## Polar metabolites in activated mouse OT-1 CD8+ T cells without ATF4 transgene activation

T cells were isolated from spleens of OT-1 mice, whose CD8+ T cells carry a transgenic receptor for an ovalbumin peptide, and activated in culture with CD3/CD28 beads. These mice carry a Cre-dependent ATF4 transgene but no Cre driver, so the transgene stays silent and they serve as controls. ATF4 is the transcription factor of the integrated stress response and drives genes for amino acid uptake and synthesis. Water-soluble metabolites were extracted in 80% methanol and measured by HILIC LC-MS/MS.

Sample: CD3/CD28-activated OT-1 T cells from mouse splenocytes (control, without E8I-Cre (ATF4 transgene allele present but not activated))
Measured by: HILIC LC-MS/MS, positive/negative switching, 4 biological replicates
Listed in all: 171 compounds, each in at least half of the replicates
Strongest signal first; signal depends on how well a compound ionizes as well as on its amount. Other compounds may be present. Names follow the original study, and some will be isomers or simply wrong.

| name | seen in |
| --- | --- |
| Lactic acid | 4/4 |
| Malic acid | 4/4 |
| Spermidine | 4/4 |
| Pyroglutamic acid | 4/4 |
| Proline | 4/4 |
| Taurine | 4/4 |
| Choline | 4/4 |
| Glutamic acid or N-Methylaspartic acid | 4/4 |
| Palmitic acid | 4/4 |
| 3-Hydroxypropanoic acid | 4/4 |
| Leucine or Isoleucine or Norleucine | 4/4 |
| Asparagine | 4/4 |
| Creatine | 4/4 |
| Betaine | 4/4 |
| Arginine | 4/4 |
| Glutathione | 4/4 |
| Carnitine | 4/4 |
| beta-Alanine | 4/4 |
| Stearic acid | 4/4 |
| Hydroxyproline or 5-Aminolevulinic acid | 4/4 |
| Phosphocholine | 4/4 |
| 2-Hydroxyglutaric acid | 4/4 |
| Aspartic acid | 4/4 |
| ATP or dGTP | 4/4 |
| CAR 2:0 | 4/4 |
| Fumaric acid | 4/4 |
| Phenylalanine | 4/4 |
| Glycine | 4/4 |
| Aconitic acid | 4/4 |
| Pyruvic acid | 4/4 |
| Citric acid or Isocitric acid | 4/4 |
| CAR 4:0 | 4/4 |
| GABA | 4/4 |
| Deoxycarnitine | 4/4 |
| Succinic acid | 4/4 |
| Putrescine | 4/4 |
| N-Acetylserine or O-Acetylserine | 4/4 |
| Alanine | 4/4 |
| Nicotinamide | 4/4 |
| Malonic acid | 4/4 |
| Hexitol | 4/4 |
| Histidine | 4/4 |
| Citraconic acid | 4/4 |
| Serine | 4/4 |
| GTP | 4/4 |
| Hydroxy-1-pyrroline-5-carboxylic acid | 4/4 |
| UTP | 4/4 |
| CTP | 4/4 |
| ADP or dGDP | 4/4 |
| Pantothenic acid | 4/4 |
| 5'-Methylthioadenosine | 4/4 |
| 2-Oxoglutaric acid | 4/4 |
| Valine or Norvaline | 4/4 |
| UDP-N-acetylgalactosamine or UDP-N-acetylglucosamine | 4/4 |
| N-Acetyl-beta-alanine or N-Acetylalanine | 4/4 |
| Spermine | 4/4 |
| Glutathione disulfide | 4/4 |
| 2-Hydroxybutyric acid or 3-Hydroxybutyric acid | 4/4 |
| NAD+ | 4/4 |
| Maleic acid | 4/4 |
| Glutaconic acid or Mesaconic acid | 4/4 |
| Methylmalonic acid | 4/4 |
| Glutamine | 4/4 |
| Galactonic acid or Gluconic acid | 4/4 |
| Citrulline | 4/4 |
| Creatinine | 4/4 |
| Homoserine or Threonine or Allothreonine | 4/4 |
| Methionine | 4/4 |
| Lysine | 4/4 |
| GDP | 4/4 |
| UDP | 4/4 |
| Propionylcarnitine | 4/4 |
| Levulinic acid | 4/4 |
| Guanidine | 4/4 |
| Tyrosine | 4/4 |
| Butyric acid or Isobutyric acid | 4/4 |
| S-Adenosylmethionine | 4/4 |
| UDP-galactose or UDP-glucose | 4/4 |
| N-Carbamoylaspartic acid | 4/4 |
| AMP or dGMP | 4/4 |
| Ornithine | 4/4 |
| Pyridoxine | 4/4 |
| 2-Oxovaleric acid or 2-Oxoisovaleric acid | 4/4 |
| Mevalonic acid | 4/4 |
| Adenine | 4/4 |
| Glucuronolactone or Galacturonolactone | 4/4 |
| Acetoacetic acid or Succinic semialdehyde | 4/4 |
| Acrylic acid | 4/4 |
| Acetylcholine | 4/4 |
| Galactose or Glucose | 4/4 |
| Fructose 6-phosphate or Glucose 1-phosphate or Glucose 6-phosphate | 4/4 |
| CDP | 4/4 |
| 2-Aminobutyric acid or 2-Aminoisobutyric acid or 3-Aminoisobutyric acid | 4/4 |
| Orotic acid | 4/4 |
| Pentitol | 4/4 |
| Guanidoacetic acid | 4/4 |
| Tryptophan | 4/4 |
| CAR 6:0 | 4/4 |
| Histamine | 4/4 |
| Tyrosine methyl ester | 4/4 |
| Imidazoleacetic acid | 4/4 |
| Fructose 1,6-bisphosphate or Fructose 2,6-bisphosphate | 4/4 |
| Allantoin | 4/4 |
| Thiamine | 4/4 |
| Itaconic acid | 4/4 |
| Propionic acid | 4/4 |
| Glycerol 2-phosphate or Glycerol 3-phosphate | 4/4 |
| Methylglyoxal | 4/4 |
| Fructose or Mannose | 4/4 |
| 3-Methoxytyramine | 4/4 |
| Dimethylglycine | 4/4 |
| N-Formylmethionine | 4/4 |
| PRPP | 4/4 |
| Hydroxyphenyllactic acid or Homovanillic acid | 4/4 |
| Phosphocreatine | 4/4 |
| Dihydroorotic acid | 4/4 |
| N-Acetylglutamic acid | 4/4 |
| NADP+ | 4/4 |
| Uric acid | 4/4 |
| N-Acetylaspartic acid | 4/4 |
| Pyridoxal | 4/4 |
| Serotonin | 4/4 |
| S-Adenosylhomocysteine | 4/4 |
| 2-Phosphoglyceric acid or 3-Phosphoglyceric acid | 4/4 |
| Glyceraldehyde 3-phosphate or Dihydroxyacetone phosphate | 4/4 |
| Anthranilic acid | 4/4 |
| Carbamoyl phosphate | 4/4 |
| Thiamine diphosphate | 4/4 |
| Pentose phosphate | 4/4 |
| Urea | 4/4 |
| Cytosine | 4/4 |
| Adenosine | 4/4 |
| Xanthine | 4/4 |
| N-Acetylgalactosamine or N-Acetylglucosamine | 4/4 |
| GMP | 4/4 |
| gamma-Glutamylcysteine | 4/4 |
| NADH | 4/4 |
| Oxaloacetic acid | 4/4 |
| CoA | 4/4 |
| Glycylglycine | 4/4 |
| AICAR | 4/4 |
| cGAMP | 4/4 |
| dCTP | 4/4 |
| Hypoxanthine | 4/4 |
| FAD | 4/4 |
| 2-Oxoadipic acid | 4/4 |
| Cysteine | 4/4 |
| Ethanolamine | 4/4 |
| Pseudouridine | 4/4 |
| Argininosuccinic acid | 4/4 |
| Kynurenine | 4/4 |
| Acetoin | 4/4 |
| Sedoheptulose 7-phosphate | 4/4 |
| Hexosamine | 4/4 |
| 4-Hydroxyphenylpyruvic acid | 2/4 |
| CMP | 4/4 |
| NG-Monomethyl-L-arginine | 4/4 |
| Acetyl-CoA | 4/4 |
| UMP | 4/4 |
| Cytidine | 4/4 |
| Deoxycytidine | 4/4 |
| IMP | 4/4 |
| Inosine | 4/4 |
| dAMP | 4/4 |
| 3-Phosphohydroxypyruvic acid | 4/4 |
| N-Acetylmannosamine | 4/4 |
| Adenylosuccinic acid | 4/4 |
| Cystathionine | 4/4 |
| SAICAR | 4/4 |
| 2',3'-Cyclic AMP or cAMP | 4/4 |
| N-Acetylglucosamine 1-phosphate or N-Acetylglucosamine 6-phosphate | 2/4 |

Lactic acid dominates, as expected for activated T cells running aerobic glycolysis, followed by malic acid, the polyamine spermidine, pyroglutamic acid and proline. Taurine, choline, glutathione and carnitine are also prominent. The cells were stimulated in culture, so some medium components may be carried over into the extract.